Mycolicibacterium smegmatis MSMEG_5102 (ABC transporter ATP-binding protein)

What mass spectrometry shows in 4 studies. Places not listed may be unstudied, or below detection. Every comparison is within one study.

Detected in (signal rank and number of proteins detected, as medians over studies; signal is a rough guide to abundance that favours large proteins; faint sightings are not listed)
  cultured cells	rank 1100 of 2800 (3 studies, 320 to 1400)

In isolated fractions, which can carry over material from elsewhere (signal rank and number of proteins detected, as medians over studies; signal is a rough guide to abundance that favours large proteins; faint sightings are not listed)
  cultured cells, ribosomes	rank 500 of 3100 (1 study)

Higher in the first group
  ΔaltRP mutant vs wild type, both zinc-limited [Mycolicibacterium smegmatis mc2155 altRP operon deletion mutant cultures vs Mycolicibacterium smegmatis mc2155 wild-type cultures]: quantified only in ΔaltRP zinc-limited (n=3)
  riboflavin supplementation vs none [Mycolicibacterium smegmatis wild-type cells grown to mid-log phase in 7H9 medium]: 1.6× (n=3)
  ΔaltRP deletion vs ΔaltRP complemented with the altRP operon, zinc-limited [cell lysates of Mycolicibacterium smegmatis mc2155 cultured in Sauton's medium without zinc supplementation]: 11× (n=5)
  ΔaltRP deletion vs ΔaltRP complemented with the altRP operon, zinc-limited [ribosomes purified by sucrose cushion from Mycolicibacterium smegmatis mc2155 cultured in Sauton's medium without zinc supplementation]: 9.7× (n=5)